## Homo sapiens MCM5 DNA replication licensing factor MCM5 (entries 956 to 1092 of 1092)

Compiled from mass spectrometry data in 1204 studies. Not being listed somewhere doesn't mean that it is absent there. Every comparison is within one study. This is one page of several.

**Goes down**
- human MDA-MB-231BR breast cancer cells; Plasmax vs DMEM culture medium: quantified only in DMEM (n=3)
- human mesenchymal stem cells during induced adipogenic differentiation; day 2 vs day 0 of adipogenic induction, no inhibitor: 2.6× (n=3)
- human MHH-ES-1 Ewing sarcoma cells with doxycycline-inducible EWSR1-FLI1 shRNA; doxycycline-induced EWSR1-FLI1 knockdown vs untreated: 3× (n=3)
- human MM.1S multiple myeloma cells; palbociclib (24 h) vs DMSO: 1.4× (n=2)
- human iPSC-derived patterned motor neurons; differentiation time point 10 vs time point 1: 2.1× (n=2)
- primary human myotubes differentiated in culture from skeletal muscle myoblasts in serum-free medium; day 10 vs day 1 of differentiation, without IGF1: 2.6× (n=4)
- primary human myotubes differentiated in culture from skeletal muscle myoblasts in serum-free medium; day 10 vs day 1 of differentiation, with IGF1: 2.5× (n=4)
- neural progenitor cells differentiated from human induced pluripotent stem cells vs human induced pluripotent stem cells; neural progenitor cells vs pluripotent stem cells: 4.3× (n=6)
- human OMM2.5 uveal melanoma cells expressing Cas9 with a doxycycline-inducible CDS2 sgRNA; doxycycline-induced CDS2 knockout vs DMSO vehicle: 1.5× (n=3)
- human high-grade serous ovarian cancer cells; BCL2 inhibitor (72 h) vs DMSO: 1.6× (n=3)
- human high-grade serous ovarian cancer cells; MEK inhibitor (72 h) vs DMSO: 1.6× (n=3)
- human pancreatic ductal adenocarcinoma cells; sotorasib (5 days) vs DMSO: 1.7× (n=3)
- pancreatic cells differentiated in vitro from human embryonic stem cell line HUES8; day 59 duct-like organoids vs day 13 pancreatic progenitors: 2.1× (n=3)
- human PC3 prostate cancer cells vs human RWPE-1 benign prostate epithelial cells; PC3 prostate cancer cells vs benign RWPE-1 cells, both in MEM: 1.8× (n=3)
- human PC-3 prostate cancer cells; β-boswellic acid (50 µM, 48 h) vs untreated: 1.7× (n=3)
- orthotopic tumours from human VCaP prostate cancer cells grown in the prostate of male nude mice; castration-resistant VCaP-CR vs hormone-naive VCaP tumours: 2.4× (n=3)
- human RD-ES Ewing sarcoma cells with doxycycline-inducible EWSR1-FLI1 shRNA; doxycycline-induced EWSR1-FLI1 knockdown vs untreated: 1.8× (n=3)
- human ReNcell neural stem cells differentiated into neurons; day 3 vs day 0 of neuronal induction, 2D culture: 2.9× (n=2)
- human ReNcell neural stem cells differentiated into neurons; day 8 vs day 0 of neuronal induction, 2D culture: 6.3× (n=2)
- human ReNcell neural stem cells differentiated into neurons; day 18 vs day 0 of neuronal induction, 2D culture: 4.1× (n=2)
- human ReNcell neural stem cells differentiated into neurons; day 3 vs day 0 of neuronal induction, 3D culture: 2.3× (n=2); this study has 2 more such comparisons
- human RPE1 cells arrested in G1 with palbociclib; palbociclib 6 days vs 2 days: 1.8× (n=3)
- in vitro differentiated human SGBS adipocytes; rosiglitazone vs DMSO (4 days): 1.9× (n=4)
- in vitro differentiated human SGBS adipocytes; 10 µM TBBPA vs DMSO (4 days): 2.7× (n=4)
- in vitro differentiated human SGBS adipocytes; 10 µM TCBPA vs DMSO (4 days): 2.5× (n=4)
- in vitro differentiated human SGBS adipocytes; 10 µM TBBPA vs DMSO (8 days): quantified only in DMSO 8 days (n=4); this study has 2 more such comparisons
- human SH-SY5Y neuroblastoma cells; retinoic acid (7 days) vs vehicle: 1.7× (n=3)
- human SH-SY5Y neuroblastoma cells; differentiated vs undifferentiated, wild type: 1.7× (n=3)
- human SH-SY5Y neuroblastoma cells; FT671 vs DMSO, undifferentiated: 1.8× (n=3)
- human SH-SY5Y neuroblastoma cells; retinoic acid then retinoic acid plus TPA in 10% FBS for 6 days vs undifferentiated: 1.6× (n=3)
- human SH-SY5Y neuroblastoma cells; differentiation for 10 days vs undifferentiated, wild type: 8.3× (n=3)
- human SKBR3 cells; 10-fold excess cysteine vs complete medium (24 h): 1.6× (n=3)
- human SUM159 breast cancer cells; MZ1-resistant vs parental: 1.6× (n=4)
- human SW620 colorectal cancer cells; oxaliplatin vs untreated, both with scramble siRNA: 2.4× (n=3)
- human SW620 colorectal cancer cells; oxaliplatin vs untreated, both with OGT knockdown: 2.5× (n=3)
- in vitro stimulated primary human T cells; chronic vs acute stimulation at day 6: 1.7× (n=3)
- culture supernatant of human THP-1 cells; TNF plus cycloheximide (4 h) vs before treatment: 12× (n=4)
- culture supernatant of human THP-1 cells; TNF plus cycloheximide (24 h) vs before treatment: 6.7× (n=4)
- PMA-differentiated human THP-1 macrophages vs human THP-1 cells; PMA-differentiated M0 macrophages vs undifferentiated THP-1 monocytes: 7.8× (n=3)
- chromatin fraction of human U2OS cells; H2O2 (20 min) vs untreated: 1.7× (n=4)
- chromatin fraction of human U2OS cells; H2O2 (60 min) vs untreated: 1.7× (n=4)
- human UM-Chor1 chordoma cells expressing Cas9; TBXT-inhibiting DARPin D4 vs control DARPin E3_5, both with non-targeting sgRNA: 2.5× (n=3)
- human UM-Chor1 chordoma cells expressing Cas9; TBXT-inhibiting DARPin D4 vs control DARPin E3_5, both with IGFBP3 knockout: 2.3× (n=3)
- human VL-17A cells (HepG2 derivative overexpressing alcohol dehydrogenase and CYP2E1); 100 mM ethanol for 48 h vs untreated: 1.6× (n=5)
- human WaGa Merkel cell carcinoma cells; TA shRNA knockdown vs no knockdown, both with doxycycline for 9 days: 2× (n=3)
- human WaGa Merkel cell carcinoma cells; TA shRNA knockdown vs wild type (10 days): 1.9× (n=3)
- human WI-38 fibroblast cells; aging vs control: 9.7×

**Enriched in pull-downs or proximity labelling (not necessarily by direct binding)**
- immunoprecipitates from human 59M ovarian cancer cells; anti-PP4C vs IgG, control shRNA: quantified only in ctrl PP4C IP (n=3)
- human cerebrospinal fluid peptides in the flow-through of mixed-mode anion exchange glycopeptide enrichment; nanoparticle set A enrichment vs no nanoparticles: quantified only in Nanoparticle A (n=2)
- human cerebrospinal fluid peptides in the flow-through of mixed-mode anion exchange glycopeptide enrichment; nanoparticle set B enrichment vs no nanoparticles: quantified only in Nanoparticle B (n=2)
- immunoprecipitates from human chronic lymphocytic leukemia cells vs immunoprecipitates from human B-cell lysates; TCL1A antibody pull-down vs IgG isotype control: 2.3× (n=3)
- EdU-labelled chromatin pull-downs from human cultured cells; 50 µM EdU vs no EdU: 2× (n=3)
- Sid-bait resin pull-downs from human cultured cells; Sid bait pull-down vs resin without bait, untreated cells: 23× (n=3)
- Sid-bait resin pull-downs from human cultured cells; Sid bait pull-down vs resin without bait, monensin-treated cells: 16× (n=3)
- streptavidin pull-downs of biotinylated proteins from fixed human cultured cells; 45S rRNA FISH+ labeling vs control: 2.6× (n=3)
- streptavidin pull-downs from human cultured cells expressing BirA*-Flag fusions; PHB2-BirA*-Flag pull-down vs BirA*-Flag alone: 4.7× (n=3)
- streptavidin bead pull-downs from lysates of differentiated human KM571 muscle cells; tcDNA TSB-C1 pull-down vs beads alone: quantified only in tcDNA TSB-C1 (n=3)
- streptavidin pull-downs of BioID-labelled proteins from human Flp-In T-REx 293 cells; RPAP3 BioID vs EGFP BioID, starvation: 2× (n=3)
- streptavidin pull-downs of BioID-labelled proteins from human Flp-In T-REx 293 cells; UXT BioID vs EGFP BioID, starvation: 2.5× (n=3)
- BioID proximity-labeling pull-downs from human Flp-In T-REx 293 cells; BirA-ADAR1 p110 vs BirA-GFP, untreated: quantified only in p110 untreated (n=3)
- BioID proximity-labeling pull-downs from human Flp-In T-REx 293 cells; BirA-ADAR1 p110 vs BirA-GFP, both interferon alpha 2a treated: quantified only in p110 IFN (n=3)
- BioID proximity-labeling pull-downs from human Flp-In T-REx 293 cells; BirA-ADAR1 p110 EAA mutant vs BirA-GFP, untreated: quantified only in p110 EAA untreated (n=3)
- BioID proximity-labeling pull-downs from human Flp-In T-REx 293 cells; BirA-ADAR1 p110 EAA mutant vs BirA-GFP, both interferon alpha 2a treated: quantified only in p110 EAA IFN (n=3)
- chromatin immunoprecipitates from doxycycline-induced human H9-TCF7L1 embryonic stem cells; anti-FLAG (FLAG-TCF7L1) pull-down vs IgG control: 8.3× (n=3)
- nascent DNA iPOND pull-downs from human HCT116 cells; EdU-biotin nascent DNA pull-down vs no biotin-azide control: quantified only in untreated (n=3)
- GFP-Trap pull-downs from human HEK293T cells transfected with GFP; GFP-TDIF short pull-down vs GFP alone: 12× (n=3)
- anti-GFP chromatin pull-downs from human HEK293T cells with doxycycline-induced GFP-tagged protein; ZBTB11-GFP pull-down vs GFP alone: quantified only in ZBTB11-GFP (n=2)
- anti-GFP chromatin pull-downs from human HEK293T cells with doxycycline-induced GFP-tagged protein; ZBTB7A-GFP pull-down vs GFP alone: quantified only in ZBTB7A-GFP (n=2)
- anti-GFP pull-downs from human HEK293T cells transiently expressing split-Venus fragments; FAM134C homodimer pull-down vs Venus fragments alone: 3.2× (n=3)
- anti-FLAG pull-downs from human HEK293T cells; FLAG-TTC30B pull-down vs untagged Cas9 control pull-down: 2.2× (n=6)
- anti-FLAG pull-downs from human HEK293T cells, serum starved for 16 h; FLAG-TTC30B pull-down vs untagged control: 2.2× (n=6)
- anti-HA pull-downs from human HEK293T cells; HA-NS1 (F103/M106, G184) pull-down vs untransfected control: 17× (n=4)
- anti-HA pull-downs from human HEK293T cells; full-length HA-NS1 (PR8, S103/I106, G184) pull-down vs untransfected control: 2.9× (n=4)
- Strep-Tactin pull-downs from human HEK293T cells; TTC30B wild type pull-down vs control-transfected cells: 2.2× (n=6)
- Strep-Tactin pull-downs from human HEK293T cells; AKAP2 pull-down vs empty vector pull-down: 2.5× (n=3)
- anti-FLAG pull-downs from human HEK293T cells expressing dCas9 and a CXCR4-targeting gRNA; MCP-HSF1-VIRF2 pull-down vs unfused MCP pull-down: 3.3× (n=4)
- anti-FLAG pull-downs from human HEK293T cells expressing dCas9 and a CXCR4-targeting gRNA; MCP-VIRF2-HSF1 pull-down vs unfused MCP pull-down: 3.2× (n=4)
- anti-FLAG pull-downs from human HEK293T cells expressing dCas9 and a CXCR4-targeting gRNA; MCP-MLLx3-HSF1 pull-down vs unfused MCP pull-down: 4× (n=4)
- anti-FLAG pull-downs from human HEK293T cells expressing dCas9 and a CXCR4-targeting gRNA; MCP-HSF1-BEL1 pull-down vs unfused MCP pull-down: 4.3× (n=4); this study has 4 more such comparisons
- anti-HA pull-downs from human Huh7.5 hepatoma cells; HA-tagged IGF2BP2 pull-down vs empty-vector control pull-down, mock-infected: 4.4× (n=5)
- anti-SOX11 or IgG co-immunoprecipitations from formaldehyde-crosslinked human JeKo-1 mantle cell lymphoma cells; SOX11 antibody pull-down vs IgG control: 2.2× (n=3)
- RIME pull-downs from human LNCaP prostate cancer cells; ARNTL pull-down vs IgG, cells in FBS: 2.3× (n=4)
- RIME pull-downs from human LNCaP prostate cancer cells; ARNTL pull-down vs IgG, cells treated with enzalutamide for 48 h: 2.2× (n=4)
- BAR pull-downs from human MCF7 cells; ERα BAR vs no-primary-antibody control: 4.7× (n=3)
- pull-downs from a mixed lysate of human Jurkat, MCF-7, MV4-11 and SK-N-BE2 cells; DDR1 pY484 phosphopeptide pull-down vs blocked beads: 2.9× (n=14, technical repeats)
- immunoprecipitates from human MV4-11 acute myeloid leukemia cells; anti-USP15 IP vs IgG IP, both after mitomycin C: 2.7× (n=3)
- anti-Strep pull-downs from KSHV-infected human TREx-BCBL1-RTA cells expressing strep-tagged proteins; vIRF1 AAA mutant pull-down vs GFP pull-down: quantified only in vIRF1 AAA (n=2)
- EdU-labelled nascent chromatin captured by iPOC from human U2OS cells; EdU-labelled nascent chromatin capture vs no-EdU control: 2.3× (n=6)
- RIME chromatin pull-downs from human VCaP cells; SUMO2/3 pull-down vs IgG control pull-down, vehicle-treated: 30× (n=3)
- RIME chromatin pull-downs from human VCaP cells; AR pull-down vs normal rabbit serum control pull-down, both with DHT for 2 h: 6.8× (n=3)

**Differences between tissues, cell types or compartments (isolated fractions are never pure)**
- Homo sapiens; embryonal carcinoma cells vs foreskin fibroblasts: 36× higher (n=3)
- Homo sapiens A549 cells; late vs early endosomes, infected without amphotericin B: 1.6× lower (n=3)
- archival FFPE triple-negative breast cancer tissue, laser-microdissected cellular neighborhoods; immune-enriched vs tumor-enriched cellular neighborhood: 3× lower (n=4)
- Homo sapiens; cancer-associated fibroblasts vs cancer cell lines: 2.5× lower (n=3)
- FACS-sorted cells from human cerebral organoids carrying a DCX-YFP reporter; DCX-YFP high vs DCX-YFP negative cells, time point 1: 7.8× lower (n=3)
- FACS-sorted cells from human cerebral organoids carrying a DCX-YFP reporter; DCX-YFP positive vs negative cells, time point 2: 7.2× lower (n=3)
- microdissected layers of human developing neocortex; cortical plate vs ventricular zone: 51× lower (n=4, technical repeats)
- Homo sapiens cultured cells; nucleus vs cytoplasm in mock-infected cells: 5× higher (n=4)
- conditioned medium of human DiFi colorectal cancer cells; exomeres vs extracellular vesicle pellet, 2D culture: 2.5× lower (n=3)
- conditioned medium of human DiFi colorectal cancer cells; supermeres vs extracellular vesicle pellet, 2D culture: 39× lower (n=3)
- Homo sapiens; embryonic stem cells vs foreskin fibroblasts: 50× higher (n=3)
- laser-microdissected epithelial cells from human fallopian tube lesions and high-grade serous carcinoma; FOXJ1-positive vs FOXJ1-negative epithelium: 1.9× lower (n=25)
- Homo sapiens; fibroblasts vs iPSCs: 2.4× lower (n=3)
- Homo sapiens; foreskin fibroblasts vs H9 embryonic stem cells: 1.9× lower (n=3)
- Homo sapiens; foreskin fibroblasts vs HS980 embryonic stem cells: 1.9× lower (n=3)
- Homo sapiens foreskin fibroblasts; nuclear vs cytoplasmic fraction, mock-infected: 5.2× higher (n=3)
- Homo sapiens HEK293F cells; nuclear fraction vs cytoplasmic fraction: 2.6× higher (n=4)
- human HEK293T cells expressing cleavable epitope-tagged SEC61b; microsomes vs cell lysate: 1.6× lower (n=3)
- Homo sapiens; HepG2 cells vs PH5CH hepatocytes: 2.2× lower (n=3)
- Homo sapiens; HT-29 cells vs iPSCs: 1.7× lower (n=3)
- Homo sapiens; HUVECs vs iPSCs: 8.9× lower (n=3)
- Homo sapiens iPSC-derived cortical neurons; neurites vs somata, wild-type ZNF804A: 2.3× lower (n=5)
- extracellular vesicles from conditioned medium of human Jurkat cells; 100,000 g pellet vs 10,000 g pellet: 1.7× lower (n=3)
- Homo sapiens; KURAMOCHI vs OVSAHO cells: 2.3× higher (n=6)
- Homo sapiens; KURAMOCHI vs CAOV3 cells: 2× lower (n=6)
- sorted cells of the IDH1-mutant astrocytoma-derived line LGG275 after growth factor withdrawal; CD44-negative GLAST-negative oligodendrocyte-like cells vs CD44-positive GLAST-positive astrocyte-like cells: 2× higher (n=3)
- Homo sapiens; low-density vs normal-density neutrophils, both from G-CSF-treated donors: 39× higher (n=6)
- Homo sapiens; low-density vs normal-density neutrophils, both after surgery: 130× higher (n=4)
- extracellular vesicles from human MDA-MB-231 breast cancer cells; MoVes vs small EVs: 5.7× lower (n=3)
- human neural stem cells; nucleus vs whole cell input: 2.1× lower (n=4)
- human neural stem cells; nucleus vs cytosol: 2.5× lower (n=4)
- Homo sapiens; hSYN1::dTomato+ neurons vs SOX2::EGFP+ progenitors at day 40: 3.3× lower (n=3)
- Homo sapiens; hSYN1::dTomato+ neurons vs SOX2::EGFP+ progenitors at day 60: 3.6× lower (n=3)
- Homo sapiens; hSYN1::dTomato+ neurons vs SOX2::EGFP+ progenitors at day 90: 3.5× lower (n=3)
- Homo sapiens; hSYN1::dTomato+ neurons vs SOX2::EGFP+ progenitors at day 120: 3.3× lower (n=3)
- Homo sapiens; PC3 vs 22RV1 cells, both vehicle controls in full medium: 2.5× higher (n=2)
- Homo sapiens; RKO cells vs iPSCs: 2.3× lower (n=3)
- human SW480 colorectal cancer cells; small extracellular vesicles vs cell lysate: quantified only in SW480 lysate (n=3)
- human SW480 colorectal cancer cells; small membrane-bound remnants vs cell lysate: 5× lower (n=3)
- human SW620 colorectal cancer cells; small membrane-bound remnants vs cell lysate: 8.7× lower (n=3)

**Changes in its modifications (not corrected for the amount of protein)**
- K218 acetylation (P33992): human HAP1 cells; HDAC3 knockout with catalytically inactive HDAC3 vs wild type: 1.3× higher (n=3)
- K256 acetylation (P33992): human HAP1 cells; HDAC3 knockout with catalytically inactive HDAC3 vs wild type: 1.4× higher (n=3)
- K273 acetylation (P33992): human HAP1 cells; HDAC3 knockout with catalytically inactive HDAC3 vs wild type: 1.5× higher (n=3)
- K396 acetylation (P33992): human HAP1 cells; HDAC3 knockout with catalytically inactive HDAC3 vs wild type: 1.6× higher (n=3)
- K627 acetylation (P33992): human HAP1 cells; HDAC3 knockout with catalytically inactive HDAC3 vs wild type: 1.4× higher (n=3)
- S315 phosphorylation (P33992): human pluripotent stem cells differentiating into cerebral organoids; 8 days vs 0 min of differentiation: 1.7× higher (n=4)
- T385 phosphorylation (P33992): human SU-DHL-4 cells; additional 10% serum (10 min) vs untreated: 6.6× higher (n=4)